== Pseudomonas putida rdgC, Recombination-associated protein RdgC ==

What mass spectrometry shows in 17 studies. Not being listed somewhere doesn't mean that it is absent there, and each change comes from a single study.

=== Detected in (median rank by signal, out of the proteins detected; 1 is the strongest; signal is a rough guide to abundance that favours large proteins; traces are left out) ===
cultured cells | rank 340 of 2000 (16 studies, middle half 310 to 440)

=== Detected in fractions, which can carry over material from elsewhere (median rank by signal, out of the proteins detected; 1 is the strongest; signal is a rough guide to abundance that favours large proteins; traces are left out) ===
cultured cells, membranes | rank 510 of 2400 (1 study)

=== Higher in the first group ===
Pseudomonas putida KT2440 CRISPRi strains engineered for isoprenol production; CRISPRi PP_0368+PP_0751+PP_0813 vs control strain: 1.6× (n=3)